## Prkcz – Protein kinase C zeta type, Mus musculus

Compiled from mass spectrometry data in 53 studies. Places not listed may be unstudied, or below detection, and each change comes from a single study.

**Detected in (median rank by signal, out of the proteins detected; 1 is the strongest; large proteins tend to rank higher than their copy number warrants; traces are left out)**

frontal cortex | no. 2000 of 4200 (1 study)
cerebral cortex | no. 3100 of 7100 (4 studies, 2600 to 4600)
lung | no. 3300 of 7000 (7 studies, 1700 to 6500)
hippocampus | no. 3300 of 6700 (9 studies, middle half 2700 to 4100)
cortical neurons | no. 4300 of 8600 (1 study)
kidney | no. 3800 of 6600 (7 studies, 2800 to 4500)
retina | no. 4100 of 7500 (2 studies, 3200 to 5000)
cerebellum | no. 3800 of 6000 (1 study)
glomeruli | no. 5000 of 9700 (1 study)
brain | no. 4200 of 6600 (11 studies, middle half 3600 to 4500)
striatum | no. 4900 of 8800 (1 study)
mammary xenograft tumor (Homo sapiens with Mus musculus) | no. 4800 of 8100 (1 study)
prefrontal cortex | no. 4300 of 6400 (1 study)
thalamus | no. 5300 of 8800 (1 study)
liver | no. 4900 of 7300 (5 studies, 2100 to 5600)
colon epithelial cells | no. 5100 of 7700 (1 study)
glomerulus | no. 5000 of 7400 (2 studies, 4400 to 5700)
kidney glomerulus | no. 6100 of 8800 (1 study)

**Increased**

kidney of C57BL/6J mice; 4 weeks vs 1 week of age: 2.4-fold (n=10)
mouse MH22a hepatoma cells; tirapazamine-resistant subline (kept in 5 µM tirapazamine) vs parental line: 1.4-fold (n=3)

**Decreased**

EpCAM+ colonic epithelial cells sorted from distal colon of C57BL/6 mice; wild-type C. rodentium-attached cells (6 dpi) vs uninfected: 1.8-fold (n=3)
EpCAM+ colonic epithelial cells sorted from distal colon of C57BL/6 mice; CRM12 C. rodentium-attached cells (6 dpi) vs uninfected: 1.7-fold (n=3)
corpus callosum of mice; lysolecithin lesion at 7 dpi vs no injection: 1.6-fold (n=4)
corpus callosum of mice; lysolecithin lesion at 14 dpi vs no injection: 1.6-fold (n=5)
isolated glomeruli of mice; anti-THSD7A IgG vs control IgG, in wild-type mice: 1.8-fold (n=7)
livers of adult female mice after 24 h fasting; hepatocyte Tsc1 knockout with RagA GTP vs wild type: 1.3-fold (n=4)
lung tissue of mice; bleomycin vs saline, in Vcan heterozygous mice: 2.8-fold (n=3)
lung of adult C57BL/6J mice; bleomycin (21 days) vs PBS, in wild type: 1.6-fold (n=3)

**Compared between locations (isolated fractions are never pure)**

Mus musculus nuclear extract; kidney vs liver, ZT10: 2.2-fold higher (n=3)
Mus musculus; liver vs brain: 1.4-fold lower (n=2)
Mus musculus nuclear extract; lung vs liver, ZT7: 2.9-fold higher (n=3)
Mus musculus nuclear extract; lung vs liver, ZT10: 4-fold higher (n=3)